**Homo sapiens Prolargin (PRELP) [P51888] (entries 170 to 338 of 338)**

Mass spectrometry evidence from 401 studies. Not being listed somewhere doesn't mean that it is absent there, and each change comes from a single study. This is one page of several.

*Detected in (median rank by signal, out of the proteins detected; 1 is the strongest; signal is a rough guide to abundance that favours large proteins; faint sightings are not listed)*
* metastatic tumor | rank 930 of 2100 (1 study)
* Burkitt lymphoma tumor | rank 1500 of 4900 (1 study)
* iPSC-derived astrocytes | rank 1800 of 6800 (2 studies, 660 to 2800)
* thrombus | rank 1000 of 2300 (1 study)
* sperm | rank 1500 of 4500 (4 studies, 710 to 4100)
* olfactory bulb | rank 1200 of 3000 (2 studies, 840 to 1600)
* embryoid bodies | rank 2200 of 9000 (1 study)
* ileum | rank 1400 of 3500 (1 study)
* terminal ileum | rank 890 of 1500 (1 study)
* surgical drain fluid | rank 960 of 1700 (1 study)
* cerebellar cortex | rank 930 of 1500 (1 study)
* proximal colon | rank 970 of 1600 (1 study)
* Huh7 xenograft tumor (Homo sapiens with Mus musculus) | rank 1600 of 4400 (1 study)
* high-grade glioma | rank 1700 of 4600 (1 study)
* temporal lobe | rank 1500 of 3800 (1 study)
* distal colon | rank 1000 of 1600 (1 study)
* cardiac fibroblasts | rank 1700 of 3900 (1 study)
* epithelium overlying fibroblastic foci | rank 1400 of 2500 (1 study)
* brain | rank 2000 of 5100 (3 studies, 1700 to 2900)
* cerebral cortex | rank 2200 of 5600 (3 studies, 1700 to 3200)
* liver spheroids | rank 2300 of 5900 (1 study)
* white matter | rank 2200 of 5200 (2 studies, 2000 to 2300)
* perirhinal cortex | rank 2100 of 4900 (1 study)
* occipital cortex | rank 1900 of 3800 (1 study)
* glioblastoma tumor | rank 1700 of 3100 (1 study)
* retina | rank 2100 of 4100 (2 studies, 1300 to 2900)
* motor cortex | rank 1800 of 3000 (1 study)
* lentoid bodies | rank 3100 of 8700 (1 study)
* cerebral organoids | rank 2900 of 7500 (3 studies, 2000 to 5000)
* pelvis bone marrow | rank 2500 of 5500 (1 study)
* middle temporal gyrus | rank 1900 of 3200 (1 study)
* sensorimotor cortex | rank 1900 of 3200 (1 study)
* hepatic stellate cells | rank 2800 of 6400 (1 study)
* pelvis | rank 2700 of 5400 (1 study)
* choroid plexus organoids | rank 2900 of 6300 (1 study)
* coronary artery smooth muscle cells | rank 2400 of 3800 (1 study)
* liver sinusoidal endothelial cells | rank 3200 of 6800 (1 study)
* hippocampus | rank 2600 of 4200 (3 studies, 1300 to 3400)
* cardiac organoids | rank 3400 of 6600 (1 study)
* naive pluripotent stem cells | rank 2800 of 4300 (1 study)
* iPSC-derived retinal pigment epithelium | rank 3800 of 7600 (1 study)
* cultured adipocytes | rank 3400 of 6000 (1 study)
* CA1 region of hippocampus | rank 3200 of 5300 (1 study)
* MDA-MB-231 cells | rank 4800 of 9400 (1 study)
* foreskin fibroblasts | rank 4700 of 9000 (1 study)
* urothelial cells | rank 4500 of 7500 (1 study)
* hippocampal graft (Homo sapiens with Mus musculus) | rank 4600 of 7600 (1 study)
* synovial fibroblasts | rank 4100 of 6000 (1 study)
* embryonic stem cells | rank 5300 of 9000 (1 study)
* urothelial cells (Homo sapiens with BK polyomavirus) | rank 5000 of 7500 (1 study)
* D283 Med cells | rank 5600 of 9600 (1 study)

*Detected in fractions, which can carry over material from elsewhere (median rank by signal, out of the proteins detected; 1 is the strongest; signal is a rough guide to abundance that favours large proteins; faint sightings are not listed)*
* aortic valve, core matrisome extract | rank 6 of 740 (1 study)
* aorta, heparin cation exchange peak | rank 16 of 1900 (1 study)
* aorta, whole extract | rank 20 of 1200 (1 study)
* articular cartilage explants, culture medium | rank 13 of 460 (1 study)
* omentum, extracellular matrix | rank 17 of 730 (1 study)
* lung, insoluble fraction | rank 25 of 1400 (1 study)
* aorta, anion exchange late peak | rank 25 of 1200 (1 study)
* aorta, anion exchange early peak | rank 28 of 1200 (1 study)
* palmar fascia, culture medium | rank 10 of 140 (1 study)
* osteochondral explant culture medium, culture medium | rank 19 of 450 (1 study)
* anterior tibialis tendon, fascicles | rank 8 of 78 (1 study)
* dermis, guanidine-extractable matrix | rank 12 of 140 (1 study)
* skin, cellular extract | rank 49 of 1500 (1 study)
* palmar fascia, decellularized extracellular matrix | rank 27 of 430 (1 study)
* lung scaffold, decellularized extracellular matrix | rank 29 of 480 (1 study)
* cerebral cortex, microvessels | rank 110 of 6100 (1 study)
* Achilles tendon, fascicles | rank 12 of 59 (1 study)
* skin, soluble ECM extract | rank 47 of 700 (1 study)
* anterior tibialis tendon, interfascicular matrix | rank 21 of 110 (1 study)
* brain microvessels, microvessels | rank 82 of 1600 (1 study)
* Achilles tendon, interfascicular matrix | rank 21 of 95 (1 study)
* left ventricle, extracellular matrix | rank 34 of 190 (1 study)
* lung, soluble fraction | rank 120 of 2300 (1 study)
* ovary, extracellular matrix-enriched fraction | rank 39 of 220 (1 study)
* breast, extracellular matrix | rank 75 of 540 (1 study)
* carotid atherosclerotic plaque, extracellular vesicles | rank 120 of 1100 (1 study)
* cerebrospinal fluid, extracellular vesicles | rank 140 of 1300 (1 study)
* spinal cord, insoluble fraction | rank 110 of 690 (1 study)
* lung, extracellular matrix | rank 73 of 320 (1 study)
* placenta, extracellular matrix | rank 140 of 1100 (1 study)
* cerebrospinal fluid, bead-enriched fraction | rank 160 of 880 (1 study)
* atherosclerotic plaque, culture medium | rank 120 of 470 (1 study)
* stem cells from human exfoliated deciduous teeth, culture medium | rank 260 of 2100 (1 study)
* NALM-6 cells, SMA-resistant membranes | rank 140 of 580 (1 study)
* cerebral cortex, insoluble fraction | rank 220 of 1200 (1 study)
* glomerulus, extracellular matrix-enriched fraction | rank 220 of 1100 (1 study)
* breast adipose tissue, extracellular vesicles | rank 320 of 2300 (1 study)
* brain, extracellular matrix | rank 260 of 1200 (1 study)
* cingulate gyrus, sarkosyl-insoluble fraction | rank 260 of 1100 (1 study)
* bone marrow mesenchymal stromal cells, culture medium | rank 430 of 1900 (1 study)
* dermal fibroblasts, extracellular matrix | rank 400 of 1400 (1 study)
* kidney tubulointerstitium, extracellular matrix-enriched fraction | rank 440 of 1500 (1 study)
* dental pulp stem cells, culture medium | rank 680 of 2300 (1 study)
* liver, low-speed pellet | rank 920 of 3600 (1 study)
* angular gyrus, sarkosyl-insoluble fraction | rank 1700 of 7500 (1 study)

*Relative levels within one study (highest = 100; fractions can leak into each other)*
* HCC1143 cells 100, BT-20 cells 23, HCC38 cells 22, SUM149PT cells 21, down to MCF7 cells 15
* embryoid bodies 100, foreskin fibroblasts 35, embryonic stem cells 25
* white adipose tissue 100, stromal vascular fraction 7, adipocytes 2
* gastric tumor stroma 100, gastric tumor tissue immune cells 41, gastric tumor tissue 8
* fractions of aorta: heparin cation exchange peak 100, whole extract 45, anion exchange late peak 37

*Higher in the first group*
* extracellular vesicles isolated from human amniotic fluid; term vs second trimester gestation: 2.7× (n=6)
* human bone marrow-derived mesenchymal stromal cells expanded in culture; adipogenic differentiation (14 days) vs undifferentiated: 9.5× (n=5)
* choroid plexus organoids grown from a human stem cell line; 1% O2 for 24 h then 24 h normoxia vs healthy normoxia: 2.6× (n=9)
* colorectal carcinoma tissue vs colorectal adenoma tissue; colorectal cancer vs adenoma: 1.9× (n=30)
* normal human dermal fibroblasts cultured in vitro; conversion into adipocyte-like cells vs non-converted fibroblasts: quantified only in Adipocyte-like (n=6)
* embryoid bodies differentiated from human H9 embryonic stem cells vs human H9 embryonic stem cells; embryoid body differentiation vs undifferentiated stem cells: 3.9× (n=3)
* frontal cortex tissue homogenates from human donors; Alzheimer's disease (Braak 4-6) vs non-demented controls (Braak 0-3): 1.6× (n=30)
* frontal cortex tissue homogenates from human donors; cerebral amyloid angiopathy vs non-demented controls (Braak 0-3): 2.4× (n=5)
* human iPSC-derived cardiomyocytes; day 60 vs day 5 of maturation, wild type: quantified only in WT day 60 flat (n=3)
* kidney organoids differentiated from human induced pluripotent stem cells; day 34 vs day 22 of differentiation: 28× (n=3)
* formalin-fixed paraffin-embedded liver tissue from patients with hepatocellular carcinoma; lymphocyte-rich hepatocellular carcinoma vs adjacent normal tissue: 1.7× (n=13)
* RIPA-soluble protein fraction of human liver tissue; severe alcohol-related hepatitis vs healthy liver: 6.3× (n=11)
* RIPA-soluble protein fraction of human liver tissue; alcohol-related cirrhosis vs healthy liver: 3.5× (n=11)
* formalin-fixed paraffin-embedded pancreas tissue from people; acinar cell carcinoma vs normal: 3.2× (n=9)
* formalin-fixed paraffin-embedded pancreas tissue from people; pancreatic ductal adenocarcinoma vs normal: 4.6× (n=9)
* right ventricular myocardium of human hearts; HFrEF with right ventricular dysfunction vs non-failing donor hearts: 1.9× (n=10)
* formalin-fixed paraffin-embedded soft tissue sarcoma tumours from patients; leiomyosarcoma vs undifferentiated pleomorphic sarcoma: 3.4× (n=10)
* 3D aggregates of human embryonic stem cell-derived cardiomyocytes (H9 line), 60 days old; sham-irradiated cultures at 7 days vs 1 day: 30× (n=5)
* decalcified lumbar vertebral cancellous bone from human cadavers; osteoblastic vs osteolytic prostate cancer bone metastasis: 1.6× (n=14)

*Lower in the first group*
* adrenal gland tissue from children; adrenocortical tumour vs normal adrenal tissue: 8.4× (n=32)
* aortic valve tissue from human patients; severe calcific aortic stenosis vs non-stenotic controls: 1.6× (n=9)
* surgically resected breast tissue from patients with triple-negative breast cancer; triple-negative breast tumor vs matched adjacent non-tumor tissue: 3× (n=9)
* buccal mucosa tissue of human patients; oral squamous cell carcinoma vs normal-looking adjacent mucosa: quantified only in normal control (n=4)
* human carotid artery tissue; complicated lesion vs atheromatous plaque: quantified only in atheroma (n=5)
* human carotid artery tissue; complicated lesion vs atheromatous plaque: quantified only in Atheroma (n=5)
* cerebrospinal fluid from human donors; 0.1% blood spike-in vs no blood: 2.1× (n=4)
* cerebrospinal fluid from human donors; 1% blood spike-in vs no blood: 41× (n=4)
* extracellular vesicles isolated from the interstitium of human colon tissue; colon tumour vs non-tumour mucosa: 6.7× (n=10)
* colon tissue of patients with metastatic colorectal cancer; primary colorectal carcinoma vs normal adjacent mucosa: 13× (n=4)
* colon tissue from colorectal cancer patients; colorectal cancer tumor vs adjacent normal tissue: 20× (n=45)
* colorectal adenocarcinoma tissue of colorectal cancer patients vs colonic mucosa of colorectal cancer patients; colorectal adenocarcinoma vs matched benign colonic mucosa: 4.1× (n=15)
* laser-microdissected epithelial cells from human fallopian tube lesions and high-grade serous carcinoma; STIL vs FOXJ1-negative epithelium: 1.6× (n=8)
* human induced pluripotent stem cells 201B7 vs human dermal fibroblasts HDF1388 in culture; iPSC 201B7 vs parental dermal fibroblasts: quantified only in Fibroblasts (n=3)
* fresh-frozen tumour tissue from patients with liver or bile duct cancers; hepatocellular carcinoma vs intrahepatic cholangiocarcinoma on normal liver: 24× (n=6)
* surgically resected lung tissue from lung adenocarcinoma patients; lung adenocarcinoma vs matched adjacent normal lung: 4.9× (n=22)
* lung tissue of non-small cell lung cancer patients; lung tumor vs normal tumor-adjacent tissue: 2.1× (n=25)
* human induced pluripotent stem cell-derived retinal pigment epithelium monolayers; 12 h after enzymatic dissociation vs undissociated monolayer: 3.2× (n=3)
* human induced pluripotent stem cell-derived retinal pigment epithelium monolayers; 48 h after enzymatic dissociation vs undissociated monolayer: 3× (n=3)
* in vitro differentiated human SGBS adipocytes; 10 µM TBBPA vs DMSO (4 days): 2.5× (n=4)
* in vitro differentiated human SGBS adipocytes; rosiglitazone vs DMSO (8 days): 2.3× (n=3)
* in vitro differentiated human SGBS adipocytes; 10 µM TBBPA vs DMSO (8 days): 3.8× (n=4)
* in vitro differentiated human SGBS adipocytes; 10 µM TBBPS vs DMSO (8 days): 1.6× (n=4)
* in vitro differentiated human SGBS adipocytes; 10 µM TCBPA vs DMSO (8 days): 4.2× (n=4)
* skin biopsies of human volunteers and psoriasis patients; psoriatic lesional skin vs healthy skin: 1.6× (n=5)
* skin biopsies of human volunteers and psoriasis patients; lesional vs normally looking skin of psoriasis patients: 2.4× (n=5)
* full-thickness skin biopsies from leg wounds of healthy older adults; 2 days after wounding vs 1 day after wounding: 2× (n=14)
* full-thickness skin biopsies from leg wounds of healthy older adults; 7 days after wounding vs 1 day after wounding: 2.6× (n=14)
* sonicate fluid from arthroplasty components removed at revision surgery from people; periprosthetic joint infection vs non-infectious arthroplasty failure: 4.8× (n=24)
* human UM-Chor1 chordoma cells expressing Cas9; TBXT-inhibiting DARPin D4 vs control DARPin E3_5, both with non-targeting sgRNA: 1.6× (n=3)
* human UM-Chor1 chordoma cells expressing Cas9; TBXT-inhibiting DARPin D4 vs control DARPin E3_5, both with IGFBP3 knockout: 3× (n=3)

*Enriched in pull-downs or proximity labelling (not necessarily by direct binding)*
* human cerebrospinal fluid peptides in the flow-through of mixed-mode anion exchange glycopeptide enrichment; nanoparticle set A enrichment vs no nanoparticles: 12× (n=2)
* human cerebrospinal fluid peptides in the flow-through of mixed-mode anion exchange glycopeptide enrichment; nanoparticle set B enrichment vs no nanoparticles: 3.7× (n=2)

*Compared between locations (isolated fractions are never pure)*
* Homo sapiens; primary adipocytes vs stromal vascular fraction: 4.4× lower (n=7)
* guanidine-HCl extracts of thoracic aortic aneurysm tissue from patients; heparin cation exchange peak vs protein extract: 2.2× higher (n=4)
* Homo sapiens CD4+ T cells; membrane/organelle fraction vs cytosol, resting cells: 1.7× lower (n=3)
* Homo sapiens; artery vs adjacent parenchyma, non-demented control: quantified only in Control artery (n=4)
* cortical brain tissue of healthy adult humans; isolated cerebral vessels vs bulk cortical tissue: 6.9× higher (n=4)
* Homo sapiens cerebrospinal fluid; extracellular vesicles vs input CSF: 8.7× higher (n=2, technical repeats)
* laser-capture microdissected formalin-fixed lung tissue from humans; epithelium overlying fibroblastic foci vs IPF alveoli: 2.7× lower (n=11)
* laser-capture microdissected formalin-fixed lung tissue from humans; fibroblastic foci vs IPF alveoli: 5.4× higher (n=12)
* Homo sapiens; foreskin fibroblasts vs H9 embryonic stem cells: 1.4× higher (n=3)
* Homo sapiens; tumor cell regions vs cancer-associated fibroblast regions: 13× lower (n=3)
* laser-microdissected formalin-fixed paraffin-embedded lung sections from people with idiopathic pulmonary fibrosis; blood vessels vs alveoli: 5.4× higher (n=3)
* Homo sapiens; stroma vs tumor epithelium: 19× higher (n=15)
* Homo sapiens; tumor cell compartment vs stroma compartment, primary tumor: 19× lower (n=12)
* Homo sapiens; subacromial bursa vs supraspinatus tendon: 2.6× lower (n=7)
* Homo sapiens; type 2 vs type 1 fibres, before training: 1.6× higher (n=4)
* Homo sapiens; whole adipose tissue vs stromal vascular fraction: 9.3× higher (n=7)